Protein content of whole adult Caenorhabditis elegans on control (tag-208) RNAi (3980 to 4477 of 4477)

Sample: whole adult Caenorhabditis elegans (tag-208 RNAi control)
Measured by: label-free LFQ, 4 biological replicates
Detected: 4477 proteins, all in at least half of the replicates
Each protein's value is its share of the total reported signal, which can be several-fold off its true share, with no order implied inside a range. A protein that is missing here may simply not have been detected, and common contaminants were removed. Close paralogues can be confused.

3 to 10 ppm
3A339 (3A339); AMP-Activated protein Kinase Gamma subunit (aakg-1); ABHydrolase Domain containing homolog (abhd-12); Acyl-Coenzyme A Binding Protein (acbp-5); Acyl-coenzyme A oxidase (acox-1.6); Double-stranded RNA-specific adenosine deaminase adr-2 (adr-2); Activator of G protein Signalling (ags-3); AP-3 complex subunit delta (apd-3); Amino acid Transporter GlycoProtein subunit (atgp-2); Ig-like domain-containing protein (avr-15); SET domain-containing protein (B0001.8); NADH dehydrogenase [ubiquinone] 1 alpha subcomplex subunit 1 (B0205.13); Zf-tcix domain-containing protein (B0261.7); Uncharacterized protein (B0454.5); Uncharacterized protein B0495.9 (B0495.9); RAP domain-containing protein (B0564.7); Beta-Carotene 15,15-MonoOxygenase (bcmo-2); Beta-galactosidase (bgal-1); Endoprotease bli-4 (bli-4); BTB/POZ domain-containing protein Y57A10B.3 (btb-14); Collagen triple helix repeat protein (C03C11.1); PAW domain-containing protein (C04E12.4); Protein TIC (C04G6.4); Multifunctional methyltransferase subunit TRM112-like protein (C04H5.1); ATP synthase subunit s, mitochondrial (C05C8.1); EGF-like domain-containing protein (C05D12.3).
TransThyretin-Related family domain (C05D9.9); Putative serine/threonine-protein phosphatase C06A1.3 (C06A1.3); Phosphatidylcholine transfer protein (C06H2.2); E3 ubiquitin-protein ligase PPP1R11 (C07H6.2); NADAR domain-containing protein (C08E8.4); Uncharacterized protein C09E9.1 (C09E9.1); JAKMIP_CC3 domain-containing protein (C14H10.2); Carboxylesterase type B domain-containing protein (C17H12.4); Alpha-methylacyl-CoA racemase (C24A3.4); Acyl-coenzyme A thioesterase 13 (C25H3.14); CHK kinase-like domain-containing protein (C29F7.1); TSC22 domain family protein 1 (C30G4.4); Altered inheritance of mitochondria protein 36, mitochondrial (C30H6.9); Chorein N-terminal domain-containing protein (C44H4.4); Uncharacterized protein C45G9.9 (C45G9.9/C45G9.4); RNA-binding S4 domain-containing protein (C47B2.9); C3HC-type domain-containing protein (C49H3.9); [acyl-carrier-protein] S-malonyltransferase (C50D2.9); Methyltransf_11 domain-containing protein (C51E3.9); DeHydrogenases, Short chain (C55A6.3); DeHydrogenases, Short chain (C55A6.4); Caveolin-1 (cav-1); Vacuolar fusion protein CCZ1 homolog (ccz-1); M-phase inducer phosphatase cdc-25.1 (cdc-25.1); Cell death abnormality protein 1 (ced-1); ABC transporter ced-7 (ced-7).
Epoxide hydrolase 2 (ceeh-2); GCS light chain (CELE_E01A2.1); Apolipoprotein L3-like (CELE_F07F6.8); DUF4440 domain-containing protein (CELE_F09E10.7); Transmembrane protein 199 (CELE_F09E5.11); Ferritin (CELE_F09F7.6); BPI1 domain-containing protein (CELE_F10D11.6); Uncharacterized protein (CELE_F10E7.6); rRNA-processing protein FYV7 (CELE_F10E9.11); beta-ketoacyl-[acyl-carrier-protein] synthase I (CELE_F10G8.9); PX domain-containing protein (CELE_F13E9.1); Glycosyltransferase 2-like domain-containing protein (CELE_F13G3.6); Secreted protein (CELE_F20A1.1); CDC37_C domain-containing protein (CELE_F31B9.3); KIF-binding protein (CELE_F33C8.4); Protein FAM91A1 (CELE_F33H2.2); Thymosin beta (CELE_F36A2.12); Lipoprotein (CELE_F36H12.5); CBFD_NFYB_HMF domain-containing protein (CELE_F42A9.8); GCF C-terminal domain-containing protein (CELE_F43G9.12); MRH domain-containing protein (CELE_F48E8.4); DUF281 domain-containing protein (CELE_F49C5.11); SMP-LTD domain-containing protein (CELE_F55C12.5); Protein MRVI1 (CELE_F57B10.4); Bromo domain-containing protein (CELE_F59E12.1); WD_REPEATS_REGION domain-containing protein (CELE_H24G06.1).
Ribonuclease P protein subunit p30 (CELE_H35B03.2); Zinc finger, CCHC-type (CELE_JC8.7); MItoGuArdin homolog (CELE_K01D12.6); HUN domain-containing protein (CELE_K03B4.2); DUF389 domain membrane protein (CELE_K06A5.2); CUB_2 domain-containing protein (CELE_K08D8.6); DUF1014-domain-containing protein (CELE_M02B7.7); Protein asunder (CELE_R02D3.4); Uncharacterized protein (CELE_R04D3.3); CCD97-like C-terminal domain-containing protein (CELE_R10D12.13); Lysosomal cobalamin transporter (CELE_R12C12.9); SMB domain-containing protein (CELE_R17.3); Rho GTPase-activating protein 26 (CELE_T04C9.1); NAM-associated domain-containing protein (CELE_T05F1.4); Intrinsically Disordered Protein, class C (CELE_T06E4.12); Intrinsically Disordered Protein, class C (CELE_T06E4.9); COMM domain-containing protein (CELE_T07C4.12); Small integral membrane protein 26 (CELE_T09A5.15); 28S ribosomal protein S18c, mitochondrial (CELE_T14B4.2); Fibrinogen C-terminal domain-containing protein (CELE_T15B7.1); VWFA domain-containing protein (CELE_T19D12.1); Major sperm protein (CELE_T22B3.3); Plasma membrane proteolipid 3 (CELE_T23B3.2); C3H1-type domain-containing protein (CELE_T23B5.3); Charged multivesicular body protein 7 (CELE_T24B8.2); T20D4.11-like domain-containing protein (CELE_T28A11.16).
Lipase_3 domain-containing protein (CELE_W06B4.1); Elongator complex protein 5 (CELE_W09B6.4); Glutaredoxin domain-containing protein (CELE_Y105E8A.1); Saposin B-type domain-containing protein (CELE_Y106G6H.1); CARD domain-containing protein (CELE_Y116F11A.6); SPK domain-containing protein (CELE_Y14H12B.2); PSP proline-rich domain-containing protein (CELE_Y34D9A.7); Xenotropic and polytropic retrovirus receptor 1 homolog (CELE_Y39A1A.22); Structural protein (CELE_Y39B6A.37); WD_REPEATS_REGION domain-containing protein (CELE_Y39G10AR.9); rRNA methyltransferase 1, mitochondrial (CELE_Y45F3A.9); Pre-rRNA-processing protein Ipi1 N-terminal domain-containing protein (CELE_Y48A6C.4); Activin_recp domain-containing protein (CELE_Y4C6B.7); Survival of motor neuron-related-splicing factor 30 (CELE_Y50D4C.3); Major facilitator superfamily (MFS) profile domain-containing protein (CELE_Y51A2D.18); Integrator complex subunit 5 (CELE_Y51A2D.7); EGF-like domain-containing protein (CELE_Y51F10.3); Thioredoxin domain-containing protein (CELE_Y55F3AR.2); ATP-dependent RNA helicase DDX1 (CELE_Y55F3BR.1); DUF4362 domain-containing protein (CELE_Y62H9A.4); RanBD1 domain-containing protein (CELE_Y75B8A.25); ATP synthase subunit epsilon (CELE_Y82E9BR.22); Lysosomal cobalamin transporter (CELE_Y87G2A.13); Chromatin target of PRMT1 protein C-terminal domain-containing protein (CELE_Y92H12BR.2); SHSP domain-containing protein (CELE_ZK1128.7); RING-type domain-containing protein (CELE_ZK1240.2).
Sodium-coupled monocarboxylate transporter 1 (CELE_ZK822.5); Choline/EthanolaminePhosphoTransferase (cept-1); CHromatin Assembly Factor (chaf-1); CHromatin Assembly Factor (chaf-2); CHImaeriN (Rac-GTPase-activating protein) homolog (chin-1); Chitin synthase chs-1 (chs-1); C-type LECtin (clec-147); C-type LECtin (clec-223); C-type LECtin (clec-41); CAP-Gly domain-containing linker protein 1 homolog (clip-1); COLlagen (col-129); COLlagen (col-42); COLlagen (col-98); Cytochrome OXidase assembly protein (cox-15); Gut-specific cysteine proteinase (cpr-1); Cleavage and Polyadenylation Specificity Factor (cpsf-3); Carnitine Palmitoyl Transferase (cpt-5); CREB homolog crh-2 (crh-2); 3'-5' exonuclease crn-4 (crn-4); G2/mitotic-specific cyclin-B3 (cyb-3); CYtochrome P450 family (cyp-14a1); CYtochrome P450 family (cyp-29a2); CYtochrome P450 family (cyp-34a8); Uncharacterized kinase-like protein D1044.1 (D1044.1); Uncharacterized protein (egl-27); Eukaryotic Initiation Factor (eif-2d).
Long chain fatty acid elongase 2 (elo-2); Ectonucleotide pyrophosphatase/phosphodiesterase C27A7.1 (enpp-1); Uncharacterized protein F15A4.10 (F15A4.10); Uncharacterized peptidase C1-like protein F26E4.3 (F26E4.3); Putative metallophosphoesterase F40B5.2 (F40B5.2); Brix domain-containing protein F44G4.1 (F44G4.1); Extracellular serine/threonine protein kinase CeFam20 (famk-1); Delta(9)-fatty-acid desaturase fat-7 (fat-7); TLC domain-containing protein fld-1 (fld-1); Protein flightless-1 homolog (fli-1); FMRF-Like Peptide (flp-28); FerroPortiN (fpn-1.1); FERM domain (Protein4.1-ezrin-radixin-moesin) family (frm-5.2); Alpha-(1,3)-fucosyltransferase fut-1 (fut-1); Grip (GRIP) and Coiled-Coil domain containing protein related (gcc-1); GEI-4 (Four) Interacting protein (gfi-2); Putative glutaminase 2 (glna-2); Putative polypeptide N-acetylgalactosaminyltransferase 10 (gly-10); Golgi SNAP receptor complex member 1 (gos-28); GRound-Like (Grd related) (grl-16); Histone deacetylase (hda-3); Hexosaminidase (hex-2); GPI transamidase component GAA1 (hpo-3); CUB_2 domain-containing protein (hpo-6); Heavy chain, Unconventional Myosin (hum-2); Inner Mitochondrial Membrane Protease (immp-1).
INtegrator complex SubuniT 1 homolog (inst-1); Transcription factor jun-1 (jun-1); Kynurenine 3-monooxygenase (kmo-1); Protein kup-1 (kup-1); Beta-LACTamase domain containing (lact-1); Beta-LACTamase domain containing (lact-9); LARP (RNA binding La related protein) homolog (larp-5); Leukocyte cell-derived chemotaxin-2 homolog (lect-2); NF-kappa-B-activating protein C-terminal domain-containing protein (let-504); Uncharacterized protein (lin-37); Protein lin-54 (lin-54); LIN-24 (Twenty-four) Like (lntl-1); LSM Sm-like protein (lsm-1); Cell division cycle protein 27 homolog (mat-1); Maternal uncoordinated protein 2 (mau-2); Methyltransferase-like protein (metl-2); Mitochondrial Rho GTPase 1 (miro-1); Peroxidase mlt-7 (mlt-7); MOB-like protein phocein (mob-4); Masculinisation Of Germline (mog-3); Large ribosomal subunit protein uL23m (mrpl-23); Mitochondrial Ribosomal Protein, Small (mrps-18a); Probable peptide chain release factor 1, mitochondrial (mtrf-1L); MUTator (mut-16); Kinetochore protein ndc-80 (ndc-80); Serine/threonine-protein kinase nekl-3 (nekl-3).
Transcriptional repressor NF-X1 homolog (nfx-1); Non-centrosomal microtubule array protein 1 (noca-1); Nicotinic receptor-associated protein 1 (nra-1); UDP-N-acetylglucosamine/UDP-N-acetylgalactosamine transporter nstp-4 (nstp-4); NOT-Like (Yeast CCR4/NOT complex component) (ntl-11); Probable complex I intermediate-associated protein 30, mitochondrial (nuaf-1); Oxysterol-binding protein (obr-1); Oxysterol Binding protein (OSBP) Related (obr-3); OTUBain deubiquitylating protease homolog (otub-4); PAN2-PAN3 deadenylation complex subunit PAN3 (panl-3); Phosphocholine CYtidylylTransferase (pcyt-2.2); Probable 3',5'-cyclic phosphodiesterase pde-6 (pde-6); Peptide transporter family 2 (pept-2); Patterned Expression Site (pes-4); Probable peptidyl-alpha-hydroxyglycine alpha-amidating lyase pgal-1 (pgal-1); Probable peptidylglycine alpha-hydroxylating monooxygenase 1 (pghm-1); p-GlycoProtein related (pgp-9); Protein HIstidine Phosphatase (phip-1); Pharynx and intestine in excess protein 1 (pie-1); PIS (Pax-2, IA-1/6, Smad-2 interacting protein) homolog (pis-1); Vertebrate Pre-mRNA Processing Factor (prpf-4); Ras-related protein rab-6.1 (rab-6.1); Probable histone-binding protein rba-1 (rba-1); RNA Binding Motif protein homolog (rbm-12); RING-box protein 1 (rbx-1); Putative ribosomal protein S6 kinase alpha-1 (rskn-1).
Probable splicing factor, arginine/serine-rich 7 (rsp-7); Protein seu-1 (seu-1); Splicing factor 3B subunit 6-like protein (sftb-6); SHC-transforming protein homolog 1 (shc-1); SLC (SoLute Carrier) homolog (slc-25a21); SLC (SoLute Carrier) homolog (slc-36.2); Sorting Of Apical Proteins (soap-1); SUppressor of activated let-60 Ras (sur-7); Putative neutral sphingomyelinase (T27F6.6); Temporal Asymmetry between Division of Sister cells (tads-1); Putative protein tag-250 (tag-250); Transmembrane protein (tag-280); WW domain-containing protein tag-325 (tag-325); Phospholipid-transporting ATPase tat-1 (tat-1); TBC (Tre-2/Bub2/Cdc16) domain family (tbc-3); THO Complex (Transcription factor/nuclear export) subunit (thoc-1); Translocase, Inner Mitochondrial Membrane (timm-23); ToLlIp homolog (tli-1); Trehalase (tre-2); Trimeric intracellular cation channel type 1B.1 (tric-1B.1); TeTratriCopeptide repeat domain protein related (ttc-7); Cytoplasmic tRNA 2-thiolation protein 2 (tut-2); UBiquitin Conjugating enzyme (ubc-3); UBX domain-containing protein 4 (ubxn-4); UDP-GlucuronosylTransferase (ugt-2); UDP-glucuronosyltransferase (ugt-21).
Protein unc-33 (unc-33); UNC-76 (unc-76); Protein kinase domain-containing protein (unc-82); Ubiquitin carboxyl-terminal hydrolase usp-48 (usp-48); Virus Induced Reporter Off (viro-2); Related to yeast Vacuolar Protein Sorting factor (vps-15); Vacuolar protein sorting-associated protein 33A (vps-33.1); XPB (Xeroderma Pigmentosum complementation group B) related (xpb-1); XPC (Xeroderma Pigmentosum group C) DNA repair gene homolog (xpc-1); Glutamyl-tRNA(Gln) amidotransferase subunit C, mitochondrial (Y66D12A.7); FAM172 family protein homolog Y75B8A.31 (Y75B8A.31); Tyrosine--tRNA ligase (yars-2); Zinc finger protein zfp-1 (zfp-1); 2 (Zwei) IG domain protein (zig-9).

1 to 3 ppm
ACyLtransferase-like (acl-9); Acyl-coenzyme A oxidase acox-1.4 (acox-1.4); GDP-Man:Man(3)GlcNAc(2)-PP-Dol alpha-1,2-mannosyltransferase (algn-11); AMine oXidase family (amx-2); Ack-related non-receptor tyrosine kinase (ark-1); Beta-arrestin arr-1 (arr-1); ASpartyl Protease (asp-12); Transcription factor atf-7 (atf-7); Carboxylesterase type B domain-containing protein (C01B10.10); Bis(5'-adenosyl)-triphosphatase (C01B10.9); Major facilitator superfamily (MFS) profile domain-containing protein (C06H5.6); Verprolin-like (C10G11.6); FGFR1 oncogene partner 2 homolog (C14B1.8).
Ubiquitin-like domain-containing protein (C16C8.16); CUB-like domain-containing protein (C17H12.8); BTB domain-containing protein (C25A11.2); TIL domain-containing protein (C25E10.10); JmjC domain-containing protein (C27F2.9); RING-type domain-containing protein (C28G1.6); Shootin-1 (C33D9.8); CRAL-TRIO domain-containing protein C34C12.6 (C34C12.6); rRNA-processing protein UTP23 homolog (C34E10.10); Glycerol-3-phosphate phosphatase (C45E5.1); Flavin-containing monooxygenase (C46H11.2); Dymeclin (C47D12.2); CHK kinase-like domain-containing protein (C50F4.1).
RAP domain-containing protein (C54G4.9); Protein cbp-1 (cbp-1); Programmed cell death protein 10 homolog (ccm-3); Cyclin-like domain-containing protein (ccnk-1); Cytidine deaminase (cdd-1); TransThyretin-Related family domain (CELE_D1086.17); GRAM domain-containing protein (CELE_D2013.6); BTB domain-containing protein (CELE_D2045.8); C3H1-type domain-containing protein (CELE_F10G7.9); Major facilitator superfamily (MFS) profile domain-containing protein (CELE_F17C11.12); RING-type domain-containing protein (CELE_F19B10.10); Beta-Casp domain-containing protein (CELE_F19F10.12); BPTI/Kunitz inhibitor domain-containing protein (CELE_F22E12.1).
Reverse transcriptase domain-containing protein (CELE_F23F1.10); Protein TALPID3 (CELE_F26G5.1); RING-type domain-containing protein (CELE_F30F8.1); Integrator complex subunit 1 R4 domain-containing protein (CELE_F32H2.10); CUB-like domain-containing protein (CELE_F35E12.6); US6 (CELE_F46C8.3); Small, acid-soluble spore protein gamma-type (CELE_F54B8.4); Cation efflux protein cytoplasmic domain-containing protein (CELE_F56C9.3); Tudor domain-containing protein (CELE_K02F6.7); Methyltransf_11 domain-containing protein (CELE_K04A8.1); Vacuolar protein sorting-associated protein 28 homolog (CELE_K04F10.3); Small EDRK-rich factor-like N-terminal domain-containing protein (CELE_K10B3.1); PhosphoLipase A2 Group (CELE_M05B5.4).
Asparagine synthetase domain-containing protein (CELE_M18.3); MARVEL domain-containing protein (CELE_M60.4); Domain of unknown function WSN domain-containing protein (CELE_M70.3); Uncharacterized protein (CELE_R02D5.7); Zgc (CELE_R02E12.5); Glycosyl hydrolase family 63 C-terminal domain-containing protein (CELE_R03E9.2); aralkylamine N-acetyltransferase (CELE_R13D11.4); PID domain-containing protein (CELE_R148.5); Protein SPT2 homolog (CELE_T05A12.3); BAAT_C domain-containing protein (CELE_T05E7.1); Carrier protein (C2) (CELE_T09F3.2); Transmembrane protein 53 (CELE_T10B11.6); GPI inositol-deacylase (CELE_T19B10.8).
Movement protein (CELE_T23B3.1); Permeability-Determining Transcription Factor (CELE_T26A8.1); Phorbol-ester/DAG-type domain-containing protein (CELE_T27A3.7); START domain-containing protein 10 (CELE_T28D6.7); DUF4105 domain-containing protein (CELE_W10G11.19); Similarity (CELE_Y110A7A.15); Major facilitator superfamily (MFS) profile domain-containing protein (CELE_Y15E3A.4); F-box domain-containing protein (CELE_Y32B12B.2); Rho-GAP domain-containing protein (CELE_Y34B4A.8); Phospholipid/glycerol acyltransferase domain-containing protein (CELE_Y38C1AA.1); Secreted protein (CELE_Y39B6A.5); Biogenesis of lysosome-related organelles complex 1 subunit 3 (CELE_Y39G10AR.32); WW domain-containing protein (CELE_Y40B1A.3).
R3H-associated N-terminal domain-containing protein (CELE_Y46G5A.18); E3 ubiquitin-protein ligase UBR7 (CELE_Y48G10A.2); Secreted protein (CELE_Y48G10A.6); Prion-like-(Q/N-rich)-domain-bearing protein (CELE_Y49E10.29); CC domain-containing protein (CELE_Y51H7C.13); protein-disulfide reductase (CELE_Y52E8A.3); Acyltransferase (CELE_Y53G8B.2); DUF1279 domain-containing protein (CELE_Y56A3A.22); Ras modification protein ERF4 (CELE_Y57G11C.33); Reverse transcriptase domain-containing protein (CELE_Y62F5A.12); MITD1 C-terminal phospholipase D-like domain-containing protein (CELE_Y66D12A.10); DNA/pantothenate metabolism flavoprotein C-terminal domain-containing protein (CELE_Y71H2AM.6); ARC105/Med15 mediator subunit C-terminal domain-containing protein (CELE_Y75B8A.8).
Methylmalonic aciduria and homocystinuria type D homolog, mitochondrial (CELE_Y76A2B.5); Gamma-glutamyltranspeptidase 1 (CELE_Y7A9A.1); Acyl-coenzyme A thioesterase 8 (CELE_Y87G2A.2); MATH domain-containing protein (CELE_ZC204.12); Phosphatidylinositol 4-kinase type 2 (CELE_ZC8.6); Beta-catenin-interacting ICAT domain-containing protein (CELE_ZK1248.19); Prion-like-(Q/N-rich)-domain-bearing protein (CELE_ZK180.6); Thioredoxin domain-containing protein (CELE_ZK973.11); CTD nuclear envelope phosphatase 1 homolog (cnep-1); Arf-GAP with ANK repeat and PH domain-containing protein cnt-1 (cnt-1); COHesin family (coh-3); COLlagen (col-115); CARMIL (Capping, ARp2/3, Myosin I Linker protein) homolog (crml-1).
G2/mitotic-specific cyclin-B1 (cyb-1); Uncharacterized protein D1044.6 (D1044.6); Uncharacterized protein D2096.6 (D2096.6); Cholesterol 7-desaturase (daf-36); Protein dao-4 (dao-4); WASH complex subunit homolog 1 (ddl-2); Probable ATP-dependent RNA helicase DHX35 homolog (ddx-35); Disco-Interacting Protein 2 homolog (dip-2); Probable dynein light chain 2, cytoplasmic (dlc-2); Dynactin subunit 6 (dnc-6); Downstream Of DAF-16 (Regulated by DAF-16) (dod-24); Probable dimethyladenosine transferase (E02H1.1); Enoyl-CoA Hydratase (ech-8).
Phosphoinositide phospholipase C (egl-8); Ectopic P granules protein 2 (epg-2); Extended SYnapTotagmin homolog (esyt-2); EXOCyst component (exoc-7); Uncharacterized protein F10E9.4 (F10E9.4); F-box C protein (fbxc-50); FMRFamide-like neuropeptides 24 (flp-24); NADPH-dependent diflavin oxidoreductase 1 (fre-1); E3 SUMO-protein ligase gei-17 (gei-17); Gamma-tubulin complex component (gip-1); G-patch domain and KOW motifs-containing protein homolog 1 (gkow-1); Guanine nucleotide-binding protein alpha-16 subunit (gpa-16); Glutathione S-Transferase (gst-24).
Condensin-2 complex subunit hcp-6 (hcp-6); Cadmium-inducible lysosomal protein CDR-5 (hrg-2); Ceramide synthase hyl-2 (hyl-2); Eukaryotic translation initiation factor 4E-4 (ife-4); Ig-like and fibronectin type-III domain-containing protein 2 (igdb-2/igdb-1); IntraMembrane Protease (IMPAS) family (imp-3); INSOmniac (Drosophila sleep affecting) homolog (inso-1); Uncharacterized protein K10D2.5 (K10D2.5); BTB domain-containing protein (kvs-5); Protein lgg-1 (lgg-1); Protein lin-7 homolog (lin-7); Protein linkin (lnkn-1); Lon protease homolog 2, peroxisomal (lonp-2).
alpha-1,2-Mannosidase (mans-1); Mediator of RNA polymerase II transcription subunit 22 (mdt-22); Alpha-tubulin N-acetyltransferase 1 (mec-17); Calcium uptake protein 1 homolog, mitochondrial (micu-1); Probable pre-mRNA-splicing factor ATP-dependent RNA helicase mog-1 (mog-1); Small ribosomal subunit protein uS3m (mrps-24); Exonuclease mut-7 (mut-7); N-acyl-phosphatidylethanolamine-hydrolyzing phospholipase D 2 (nape-2); Asparaginyl(N) Amino-acyl tRNA Synthetase (nars-2); N-terminal AceTyltransferase B (NatB) complex, catalytic subunit, homolog (natb-1); Neuropeptide-like protein 7 (nlp-7); Pseudocleavage protein nop-1 (nop-1); One IG domain (oig-3).
Probable cytosolic Fe-S cluster assembly factor oxy-4 (oxy-4); Serine/threonine-protein kinase pak-1 (pak-1); Poly-A Polymerase (pap-1); Prolyl Carboxy Peptidase like (pcp-4); Pigment dispersing factor homolog pdf-1 (pdf-1); Protein pelota homolog (pelo-1); PERMeable eggshell (perm-5); PHd Finger family (phf-10); RNA/RNP complex-1-interacting phosphatase homolog (pir-1); Peroxisomal Membrane Protein related (pmp-4); Probable DNA polymerase epsilon subunit 2 (pole-2); Prion-like-(Q/N-rich)-domain-bearing protein (pqn-60); Prion-like-(Q/N-rich)-domain-bearing protein (pqn-74).
PRA1 family protein (praf-3); Yeast PRP (Splicing factor) related (prp-38); Ras-related protein Rab-3 (rab-3); RNA Binding Motif protein homolog (rbm-17); RNA Binding Motif protein homolog (rbm-25); Receptor-mediated endocytosis protein 6 (rme-6); Cuticle collagen rol-6 (rol-6); Regulator of spindle assembly protein 2 (rsa-2); Suppressor of activated egl-4 protein 1 (saeg-1); Putative succinate dehydrogenase [ubiquinone] cytochrome b small subunit, mitochondrial (sdhd-1); Yeast SEC homolog (sec-12); Yeast SEC homolog (sec-20); Exocyst complex component 1 (sec-3).
SNF chromatin remodeling Complex component (snfc-5); U1 small nuclear ribonucleoprotein C (snrp-3); Synaptotagmin-1 (snt-1); SPONdin (Extracellular matrix glycoprotein) family (spon-1); Specificity protein transcription factor 3 (sptf-3); SQuashed Vulva (sqv-1); Chondroitin sulfate synthase sqv-5 (sqv-5); STE20-related kinase adapter protein strd-1 (strd-1); Serine protease inhibitor swm-1 (swm-1); Putative syntaxin-3 (syx-3); Uncharacterized protein T05G5.5 (T05G5.5); Uncharacterized protein T05H10.4 (T05H10.4); Uncharacterized protein T19H5.4 (T19H5.4).
Uncharacterized protein (tag-281); TASPase homolog (tasp-1); Tubulin beta chain (tbb-6); TBC (Tre-2/Bub2/Cdc16) domain family (tbc-17); TuBulin folding Cofactor C homolog (tbcc-1); Transmembrane protein 131 homolog (tmem-131); Protein kinase C-like 1 (tpa-1); Trehalase (tre-1); TRansport Protein Particle (trpp-5); Tetraspanin (tsp-9); TransThyretin-Related family domain (ttr-10); UBiquitin Conjugating enzyme (ubc-26); UBiquitin Conjugating enzyme (ubc-6).
UDP-GlucuronosylTransferase (ugt-41); Putative UDP-glucuronosyltransferase ugt-48 (ugt-48); UDP-glucuronosyltransferase (ugt-61); UDP-GlucuronosylTransferase (ugt-64); Nuclear migration and anchoring protein unc-84 (unc-84); Vacuolar protein sorting-associated protein 16 homolog (vps-16); Phosphatidylinositol 3-kinase catalytic subunit type 3 (vps-34); X chromosome NonDisjunction factor (xnd-1); NAD(P)H-hydrate epimerase (Y18D10A.3); ATP synthase subunit C lysine N-methyltransferase (Y39A1A.21); Matrix metalloproteinase-C (zmp-3).

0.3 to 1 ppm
Complex I assembly factor TIMMDC1, mitochondrial (CELE_Y38F2AR.3); CUB_2 domain-containing protein (CELE_Y46D2A.2); LITAF domain-containing protein (CELE_Y87G2A.19); CYtochrome P450 family (cyp-33c8); Raf homolog serine/threonine-protein kinase (lin-45).